## Extracellular neighbours of TurboID-TIMP2 in PMA-treated human HT1080 cells

Secreted TIMP2 carrying TurboID at its N-terminus was expressed in HT1080 fibrosarcoma cells treated with PMA, a protein kinase C activator that stimulates metalloproteinase expression and activity. Proteins biotinylated near the bait outside the cells were captured with streptavidin and compared with captures from cells secreting TurboID alone. TIMP2 inhibits matrix metalloproteinases and also bridges pro-MMP2 to MT1-MMP for its activation.

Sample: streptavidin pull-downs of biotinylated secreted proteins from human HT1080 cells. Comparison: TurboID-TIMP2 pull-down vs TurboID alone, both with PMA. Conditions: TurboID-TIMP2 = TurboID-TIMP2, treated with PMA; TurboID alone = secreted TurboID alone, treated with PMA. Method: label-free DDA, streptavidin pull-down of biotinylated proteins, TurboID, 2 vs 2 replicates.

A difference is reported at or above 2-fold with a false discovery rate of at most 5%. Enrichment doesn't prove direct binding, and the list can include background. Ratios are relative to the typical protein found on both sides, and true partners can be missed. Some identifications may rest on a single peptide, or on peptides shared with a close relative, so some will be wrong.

Of 67 proteins compared, 6 were enriched.

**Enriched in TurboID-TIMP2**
COL12A1 (Collagen alpha-1(XII) chain) [8.2×, 2/2 agree]
PLAT (Tissue-type plasminogen activator) [4.3×, 2/2 agree]
CCN1 (CCN family member 1) [3.1×, 2/2 agree]
SERPINE1 (Plasminogen activator inhibitor 1) [2.7×, 2/2 agree]

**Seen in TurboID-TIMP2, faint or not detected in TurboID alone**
TIMP2 (Metalloproteinase inhibitor 2) [2/2 replicates]
MMP2 (72 kDa type IV collagenase) [2/2 replicates]

The enriched proteins point to the pericellular protease and matrix environment. They include MMP2, the main binding partner of TIMP2, tissue plasminogen activator (PLAT) with its inhibitor SERPINE1, collagen XII and the matricellular protein CCN1.